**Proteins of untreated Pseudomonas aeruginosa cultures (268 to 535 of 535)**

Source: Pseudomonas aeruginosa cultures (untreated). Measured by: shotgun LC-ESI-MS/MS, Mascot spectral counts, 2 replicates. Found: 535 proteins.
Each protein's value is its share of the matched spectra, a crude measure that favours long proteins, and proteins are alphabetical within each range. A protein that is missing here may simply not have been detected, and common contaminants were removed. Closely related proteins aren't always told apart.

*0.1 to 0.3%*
{"gene_name": "argC", "description": "N-acetyl-gamma-glutamyl-phosphate reductase"}
{"gene_name": "aruC", "description": "Succinylornithine transaminase/acetylornithine aminotransferase"}
{"gene_name": "aspA", "description": "Aspartate ammonia-lyase"}
{"gene_name": "cmpX", "description": "Conserved cytoplasmic membrane protein, CmpX protein"}
{"gene_name": "fptA", "description": "Fe(3+)-pyochelin receptor"}
{"gene_name": "gatB", "description": "Aspartyl/glutamyl-tRNA(Asn/Gln) amidotransferase subunit B"}
{"gene_name": "glyS", "description": "Glycine--tRNA ligase beta subunit"}
{"gene_name": "gpmI", "description": "2,3-bisphosphoglycerate-independent phosphoglycerate mutase"}
{"gene_name": "hutU", "description": "Urocanate hydratase"}
{"gene_name": "iscS", "description": "Cysteine desulfurase IscS"}
{"gene_name": "lysA", "description": "Diaminopimelate decarboxylase"}
{"gene_name": "PA3053", "description": "Probable hydrolytic enzyme"}
{"gene_name": "PA3262", "description": "Peptidyl-prolyl cis-trans isomerase"}
{"gene_name": "PA3613", "description": "Xylulose 5-phosphate/Fructose 6-phosphate phosphoketolase N-terminal domain-containing protein"}
{"gene_name": "PA4395", "description": "Cyclic di-GMP-binding protein PA4395"}
{"gene_name": "PA4453", "description": "Toluene tolerance protein"}
{"gene_name": "PA5076", "description": "Probable binding protein component of ABC transporter"}
{"gene_name": "PA5221", "description": "Probable FAD-dependent monooxygenase"}
{"gene_name": "parE", "description": "DNA topoisomerase 4 subunit B"}
{"gene_name": "pchA", "description": "Salicylate biosynthesis isochorismate synthase"}
{"gene_name": "phhC", "description": "Aromatic-amino-acid aminotransferase"}
{"gene_name": "purE", "description": "N5-carboxyaminoimidazole ribonucleotide mutase"}
{"gene_name": "purF", "description": "Amidophosphoribosyltransferase"}
{"gene_name": "spuC", "description": "Putrescine--pyruvate aminotransferase"}
{"gene_name": "xenB", "description": "Xenobiotic reductase"}

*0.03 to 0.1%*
{"gene": "acpP1", "protein_name": "Acyl carrier protein 1"}
{"gene": "aer", "protein_name": "Methyl-accepting chemotaxis protein Aer"}
{"gene": "algP", "protein_name": "Transcriptional regulatory protein AlgP"}
{"gene": "algR", "protein_name": "Positive alginate biosynthesis regulatory protein"}
{"gene": "apeB", "protein_name": "Probable M18 family aminopeptidase 2"}
{"gene": "apt", "protein_name": "Adenine phosphoribosyltransferase"}
{"gene": "argG", "protein_name": "Argininosuccinate synthase"}
{"gene": "argH", "protein_name": "Argininosuccinate lyase"}
{"gene": "argJ", "protein_name": "Arginine biosynthesis bifunctional protein ArgJ"}
{"gene": "argS", "protein_name": "Arginine--tRNA ligase"}
{"gene": "aroB", "protein_name": "3-dehydroquinate synthase"}
{"gene": "aroC", "protein_name": "Chorismate synthase"}
{"gene": "asd", "protein_name": "Aspartate-semialdehyde dehydrogenase"}
{"gene": "atpC", "protein_name": "ATP synthase epsilon chain"}
{"gene": "atpH", "protein_name": "ATP synthase subunit delta"}
{"gene": "azu", "protein_name": "Azurin"}
{"gene": "bdlA", "protein_name": "Biofilm dispersion protein BdlA"}
{"gene": "braC", "protein_name": "Leucine-, isoleucine-, valine-, threonine-, and alanine-binding protein"}
{"gene": "ccoO1", "protein_name": "Cytochrome c oxidase, cbb3-type, CcoO subunit"}
{"gene": "clpP1", "protein_name": "ATP-dependent Clp protease proteolytic subunit 1"}
{"gene": "clpP2", "protein_name": "ATP-dependent Clp protease proteolytic subunit 2"}
{"gene": "clpX", "protein_name": "ATP-dependent Clp protease ATP-binding subunit ClpX"}
{"gene": "ctpH", "protein_name": "Methyl-accepting chemotaxis protein CtpH"}
{"gene": "cycB", "protein_name": "Cytochrome c5"}
{"gene": "cysA", "protein_name": "Sulfate/thiosulfate import ATP-binding protein CysA"}
{"gene": "dauB", "protein_name": "NAD(P)H-dependent anabolic L-arginine dehydrogenase DauB"}
{"gene": "dctP", "protein_name": "C4-dicarboxylate-binding periplasmic protein DctP"}
{"gene": "def", "protein_name": "Peptide deformylase"}
{"gene": "dsbA", "protein_name": "Thiol:disulfide interchange protein DsbA"}
{"gene": "erdR", "protein_name": "Response regulator ErdR"}
{"gene": "exaC", "protein_name": "NAD+ dependent aldehyde dehydrogenase ExaC"}
{"gene": "fabB", "protein_name": "Beta-ketoacyl-ACP synthase I"}
{"gene": "fahA", "protein_name": "Fumarylacetoacetase"}
{"gene": "fdxA", "protein_name": "Ferredoxin 1"}
{"gene": "fimX", "protein_name": "FimX"}
{"gene": "folC", "protein_name": "Folylpolyglutamate synthetase"}
{"gene": "fpr", "protein_name": "Ferredoxin--NADP reductase"}
{"gene": "ftsY", "protein_name": "Signal recognition particle receptor FtsY"}
{"gene": "fur", "protein_name": "Ferric uptake regulation protein"}
{"gene": "gatA", "protein_name": "Glutamyl-tRNA(Gln) amidotransferase subunit A"}
{"gene": "gatC", "protein_name": "Glutamyl-tRNA(Gln) amidotransferase subunit C"}
{"gene": "gcdH", "protein_name": "Glutaryl-CoA dehydrogenase"}
{"gene": "ggt", "protein_name": "Glutathione hydrolase proenzyme"}
{"gene": "glcB", "protein_name": "Malate synthase G"}
{"gene": "greA", "protein_name": "Transcription elongation factor GreA"}
{"gene": "grpE", "protein_name": "Protein GrpE"}
{"gene": "hcp1", "protein_name": "Protein hcp1"}
{"gene": "hflC", "protein_name": "Protein HflC"}
{"gene": "hitA", "protein_name": "Ferric iron-binding periplasmic protein HitA"}
{"gene": "hldE", "protein_name": "Bifunctional protein HldE"}
{"gene": "ibpA", "protein_name": "Heat-shock protein IbpA"}
{"gene": "ilvA1", "protein_name": "L-threonine dehydratase"}
{"gene": "ilvD", "protein_name": "Dihydroxy-acid dehydratase"}
{"gene": "ilvE", "protein_name": "Branched-chain-amino-acid aminotransferase"}
{"gene": "ladS", "protein_name": "Lost Adherence Sensor, LadS"}
{"gene": "leuB", "protein_name": "3-isopropylmalate dehydrogenase"}
{"gene": "leuD", "protein_name": "3-isopropylmalate dehydratase small subunit"}
{"gene": "liuA", "protein_name": "Putative isovaleryl-CoA dehydrogenase"}
{"gene": "liuB", "protein_name": "Methylcrotonyl-CoA carboxylase, beta-subunit"}
{"gene": "lpxC", "protein_name": "UDP-3-O-acyl-N-acetylglucosamine deacetylase"}
{"gene": "lysC", "protein_name": "Aspartokinase"}
{"gene": "mcpA", "protein_name": "Methyl-accepting chemotaxis protein McpA"}
{"gene": "metF", "protein_name": "Methylenetetrahydrofolate reductase"}
{"gene": "mexB", "protein_name": "Multidrug resistance protein MexB"}
{"gene": "mmsB", "protein_name": "3-hydroxyisobutyrate dehydrogenase"}
{"gene": "mnmA", "protein_name": "tRNA-specific 2-thiouridylase MnmA"}
{"gene": "moaB2", "protein_name": "Molybdenum cofactor biosynthesis protein B"}
{"gene": "mucD", "protein_name": "Periplasmic serine endoprotease DegP-like"}
{"gene": "nadA", "protein_name": "Quinolinate synthase"}
{"gene": "nrdJa", "protein_name": "Vitamin B12-dependent ribonucleotide reductase"}
{"gene": "nrdR", "protein_name": "Transcriptional repressor NrdR"}
{"gene": "nusG", "protein_name": "Transcription termination/antitermination protein NusG"}
{"gene": "oprD", "protein_name": "Porin D"}
{"gene": "oprG", "protein_name": "Outer membrane protein OprG"}
{"gene": "oprH", "protein_name": "PhoP/Q and low Mg2+ inducible outer membrane protein H1"}
{"gene": "PA0315", "protein_name": "DUF4399 domain-containing protein"}
{"gene": "PA0399", "protein_name": "Cystathionine beta-synthase"}
{"gene": "PA0456", "protein_name": "Probable cold-shock protein"}
{"gene": "PA0537", "protein_name": "LemA family protein"}
{"gene": "PA0604", "protein_name": "Probable binding protein component of ABC transporter"}
{"gene": "PA0758", "protein_name": "HDOD domain-containing protein"}
{"gene": "PA0759", "protein_name": "tRNA-modifying protein YgfZ"}
{"gene": "PA0856", "protein_name": "DUF2059 domain-containing protein"}
{"gene": "PA0962", "protein_name": "Probable dna-binding stress protein"}
{"gene": "PA1011", "protein_name": "Outer membrane protein assembly factor BamC"}
{"gene": "PA1288", "protein_name": "Probable outer membrane protein"}
{"gene": "PA1470", "protein_name": "Probable short-chain dehydrogenase"}
{"gene": "PA1689", "protein_name": "Sulfatase N-terminal domain-containing protein"}
{"gene": "PA1750", "protein_name": "Phospho-2-dehydro-3-deoxyheptonate aldolase"}
{"gene": "PA1767", "protein_name": "Inactive transglutaminase fused to 7 transmembrane helices"}
{"gene": "PA1768", "protein_name": "Retropepsin-like aspartic endopeptidase domain-containing protein"}
{"gene": "PA1772", "protein_name": "Putative 4-hydroxy-4-methyl-2-oxoglutarate aldolase"}
{"gene": "PA1829", "protein_name": "Aminoglycoside phosphotransferase domain-containing protein"}
{"gene": "PA1930", "protein_name": "Probable chemotaxis transducer"}
{"gene": "PA2033", "protein_name": "FAD-binding FR-type domain-containing protein"}
{"gene": "PA2115", "protein_name": "Probable transcriptional regulator"}
{"gene": "PA2116", "protein_name": "Putative hydro-lyase PA2116"}
{"gene": "PA2317", "protein_name": "Probable oxidoreductase"}
{"gene": "PA2318", "protein_name": "(S)-ureidoglycine aminohydrolase cupin domain-containing protein"}
{"gene": "PA2410", "protein_name": "Metal ABC transporter substrate-binding protein"}
{"gene": "PA2550", "protein_name": "Probable acyl-CoA dehydrogenase"}
{"gene": "PA2582", "protein_name": "RNA chaperone ProQ"}
{"gene": "PA2760", "protein_name": "Probable outer membrane protein"}
{"gene": "PA2765", "protein_name": "Dyp-type peroxidase C-terminal domain-containing protein"}
{"gene": "PA2776", "protein_name": "FAD dependent oxidoreductase domain-containing protein"}
{"gene": "PA2823", "protein_name": "Uncharacterized protein"}
{"gene": "PA2828", "protein_name": "Probable aminotransferase"}
{"gene": "PA2867", "protein_name": "Probable chemotaxis transducer"}
{"gene": "PA2920", "protein_name": "Probable chemotaxis transducer"}
{"gene": "PA3081", "protein_name": "DUF1329 domain-containing protein"}
{"gene": "PA3128", "protein_name": "Probable short-chain dehydrogenase"}
{"gene": "PA3190", "protein_name": "Probable binding protein component of ABC sugar transporter"}
{"gene": "PA3225", "protein_name": "Probable transcriptional regulator"}
{"gene": "PA3250", "protein_name": "ABC transporter substrate-binding protein"}
{"gene": "PA3256", "protein_name": "Probable oxidoreductase"}
{"gene": "PA3330", "protein_name": "Probable short chain dehydrogenase"}
{"gene": "PA3332", "protein_name": "Uncharacterized PhzA/B-like protein PA3332"}
{"gene": "PA3383", "protein_name": "Binding protein component of ABC phosphonate transporter"}
{"gene": "PA3413", "protein_name": "YebG family protein"}
{"gene": "PA3419", "protein_name": "UPF0162 protein PA3419"}
{"gene": "PA3440", "protein_name": "SMc04008-like domain-containing protein"}
{"gene": "PA3795", "protein_name": "Probable oxidoreductase"}
{"gene": "PA3798", "protein_name": "Probable aminotransferase"}
{"gene": "PA3801", "protein_name": "Ancillary SecYEG translocon subunit"}
{"gene": "PA3808", "protein_name": "Uncharacterized protein PA3808"}
{"gene": "PA3819", "protein_name": "Glycine zipper 2TM domain-containing protein"}
{"gene": "PA3925", "protein_name": "Probable acyl-CoA thiolase"}
{"gene": "PA4015", "protein_name": "MaoC-like domain-containing protein"}
{"gene": "PA4022", "protein_name": "Probable aldehyde dehydrogenase"}
{"gene": "PA4061", "protein_name": "Probable thioredoxin"}
{"gene": "PA4073", "protein_name": "Probable aldehyde dehydrogenase"}
{"gene": "PA4328", "protein_name": "UspA domain-containing protein"}
{"gene": "PA4431", "protein_name": "Ubiquinol-cytochrome c reductase iron-sulfur subunit"}
{"gene": "PA4463", "protein_name": "Ribosome hibernation promoting factor"}
{"gene": "PA4465", "protein_name": "Nucleotide-binding protein PA4465"}
{"gene": "PA4606", "protein_name": "CstA N-terminal domain-containing protein"}
{"gene": "PA4611", "protein_name": "DUF465 domain-containing protein"}
{"gene": "PA4632", "protein_name": "Peptidase M48 domain-containing protein"}
{"gene": "PA4639", "protein_name": "Lipoprotein"}
{"gene": "PA4676", "protein_name": "Carbonic anhydrase"}
{"gene": "PA4792", "protein_name": "GP-PDE domain-containing protein"}
{"gene": "PA5138", "protein_name": "Solute-binding protein family 3/N-terminal domain-containing protein"}
{"gene": "PA5153", "protein_name": "Amino acid (Lysine/arginine/ornithine/histidine/octopine) ABC transporter periplasmic binding protein"}
{"gene": "PA5178", "protein_name": "Potassium binding protein Kbp"}
{"gene": "PA5245", "protein_name": "Glyoxalase"}
{"gene": "PA5285", "protein_name": "Transcriptional regulator SutA RNAP-binding domain-containing protein"}
{"gene": "PA5436", "protein_name": "Probable biotin carboxylase subunit of a transcarboxylase"}
{"gene": "pagL", "protein_name": "Lipid A deacylase PagL"}
{"gene": "pal", "protein_name": "Peptidoglycan-associated lipoprotein"}
{"gene": "panC", "protein_name": "Pantothenate synthetase"}
{"gene": "pchB", "protein_name": "Isochorismate pyruvate lyase"}
{"gene": "pchD", "protein_name": "Pyochelin synthase PchD"}
{"gene": "pepA", "protein_name": "Cytosol aminopeptidase"}
{"gene": "phhB", "protein_name": "Pterin-4-alpha-carbinolamine dehydratase"}
{"gene": "phzB1", "protein_name": "Phenazine biosynthesis protein PhzB1"}
{"gene": "pilG", "protein_name": "Protein PilG"}
{"gene": "pilH", "protein_name": "Protein PilH"}
{"gene": "pilT", "protein_name": "Type IV pilus retractation ATPase PilT"}
{"gene": "pncB1", "protein_name": "Nicotinate phosphoribosyltransferase 1"}
{"gene": "pncB2", "protein_name": "Nicotinate phosphoribosyltransferase 2"}
{"gene": "polA", "protein_name": "DNA polymerase I"}
{"gene": "pqsB", "protein_name": "2-heptyl-4(1H)-quinolone synthase subunit PqsB"}
{"gene": "pqsC", "protein_name": "2-heptyl-4(1H)-quinolone synthase subunit PqsC"}
{"gene": "prpB", "protein_name": "2-methylisocitrate lyase"}
{"gene": "pslB", "protein_name": "Alginate biosynthesis protein AlgA"}
{"gene": "purB", "protein_name": "Adenylosuccinate lyase"}
{"gene": "purC", "protein_name": "Phosphoribosylaminoimidazole-succinocarboxamide synthase"}
{"gene": "purD", "protein_name": "Phosphoribosylamine--glycine ligase"}
{"gene": "pvdO", "protein_name": "PvdO"}
{"gene": "pyrC'", "protein_name": "Dihydroorotase-like protein"}
{"gene": "pyrH", "protein_name": "Uridylate kinase"}
{"gene": "qor", "protein_name": "Quinone oxidoreductase"}
{"gene": "ribB", "protein_name": "3,4-dihydroxy-2-butanone 4-phosphate synthase"}
{"gene": "rimI", "protein_name": "Ribosomal-protein-alanine acetyltransferase"}
{"gene": "rlmJ", "protein_name": "Ribosomal RNA large subunit methyltransferase J"}
{"gene": "rmlC", "protein_name": "dTDP-4-dehydrorhamnose 3,5-epimerase"}
{"gene": "roxR", "protein_name": "RoxR"}
{"gene": "rplD", "protein_name": "Large ribosomal subunit protein uL4"}
{"gene": "rplT", "protein_name": "Large ribosomal subunit protein bL20"}
{"gene": "rplX", "protein_name": "Large ribosomal subunit protein uL24"}
{"gene": "rpmC", "protein_name": "Large ribosomal subunit protein uL29"}
{"gene": "rpmD", "protein_name": "Large ribosomal subunit protein uL30"}
{"gene": "rpmF", "protein_name": "Large ribosomal subunit protein bL32"}
{"gene": "rpoN", "protein_name": "RNA polymerase sigma-54 factor"}
{"gene": "rpsK", "protein_name": "Small ribosomal subunit protein uS11"}
{"gene": "rpsL", "protein_name": "Small ribosomal subunit protein uS12"}
{"gene": "rpsO", "protein_name": "Small ribosomal subunit protein uS15"}
{"gene": "rpsS", "protein_name": "Small ribosomal subunit protein uS19"}
{"gene": "rpsU", "protein_name": "Small ribosomal subunit protein bS21"}
{"gene": "rsgA", "protein_name": "Small ribosomal subunit biogenesis GTPase RsgA"}
{"gene": "rsmG", "protein_name": "Ribosomal RNA small subunit methyltransferase G"}
{"gene": "sbp", "protein_name": "Sulfate-binding protein"}
{"gene": "selU", "protein_name": "tRNA 2-selenouridine synthase"}
{"gene": "spuD", "protein_name": "Putrescine-binding periplasmic protein SpuD"}
{"gene": "tagJ", "protein_name": "Type VI secretion system accessory component TagJ"}
{"gene": "tal", "protein_name": "Transaldolase"}
{"gene": "thiG", "protein_name": "Thiazole synthase"}
{"gene": "tktA", "protein_name": "Transketolase"}
{"gene": "tolQ", "protein_name": "Tol-Pal system protein TolQ"}
{"gene": "tpiA", "protein_name": "Triosephosphate isomerase"}
{"gene": "trhO", "protein_name": "tRNA uridine(34) hydroxylase"}
{"gene": "trpC", "protein_name": "Indole-3-glycerol phosphate synthase"}
{"gene": "tssB1", "protein_name": "Type VI secretion system sheath protein TssB1"}
{"gene": "ubiC", "protein_name": "Probable chorismate pyruvate-lyase"}
{"gene": "uvrA", "protein_name": "UvrABC system protein A"}
{"gene": "vfr", "protein_name": "cAMP-activated global transcriptional regulator Vfr"}

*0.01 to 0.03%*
{"symbol": "ccoO2", "description": "Cytochrome c oxidase, cbb3-type, CcoO subunit"}
{"symbol": "cheY", "description": "Chemotaxis protein CheY"}
{"symbol": "ftnA", "description": "Bacterial ferritin"}
{"symbol": "glyQ", "description": "Glycine--tRNA ligase alpha subunit"}
{"symbol": "gmhA", "description": "Phosphoheptose isomerase"}
{"symbol": "hfq", "description": "RNA-binding protein Hfq"}
{"symbol": "hprA", "description": "Glycerate dehydrogenase"}
{"symbol": "hutC", "description": "Histidine utilization repressor"}
{"symbol": "PA0460", "description": "DUF2780 domain-containing protein"}
{"symbol": "PA0959", "description": "HIT domain-containing protein"}
{"symbol": "PA0986", "description": "Transposase"}
{"symbol": "PA1062", "description": "N-acetyltransferase domain-containing protein"}
{"symbol": "PA1615", "description": "Probable lipase"}
{"symbol": "PA2764", "description": "AB hydrolase-1 domain-containing protein"}
{"symbol": "PA2798", "description": "Probable two-component response regulator"}
{"symbol": "PA2813", "description": "Probable glutathione S-transferase"}
{"symbol": "PA3017", "description": "Universal stress protein"}
{"symbol": "PA3130", "description": "Acyl-CoA thioesterase"}
{"symbol": "PA3641", "description": "Probable amino acid permease"}
{"symbol": "PA3741", "description": "HotDog ACOT-type domain-containing protein"}
{"symbol": "PA3822", "description": "Sec translocon accessory complex subunit YajC"}
{"symbol": "PA3992", "description": "Lytic murein transglycosylase"}
{"symbol": "PA4026", "description": "Probable acetyltransferase"}
{"symbol": "PA4278", "description": "SPOR domain-containing protein"}
{"symbol": "PA5055", "description": "Gamma-butyrobetaine hydroxylase-like N-terminal domain-containing protein"}
{"symbol": "PA5303", "description": "RidA family protein"}
{"symbol": "PA5475", "description": "Acetyltransferase PA5475"}
{"symbol": "pvdF", "description": "Pyoverdine synthetase F"}
{"symbol": "pyrF", "description": "Orotidine 5'-phosphate decarboxylase"}
{"symbol": "pyrR", "description": "Bifunctional protein PyrR"}
{"symbol": "rhdA", "description": "Thiosulfate sulfurtransferase"}
{"symbol": "rmlB", "description": "dTDP-glucose 4,6-dehydratase"}
{"symbol": "rnt", "description": "Ribonuclease T"}
{"symbol": "rpoZ", "description": "DNA-directed RNA polymerase subunit omega"}
{"symbol": "sodA", "description": "Superoxide dismutase [Mn]"}
{"symbol": "speD", "description": "S-adenosylmethionine decarboxylase proenzyme"}
{"symbol": "sspA", "description": "Stringent starvation protein A"}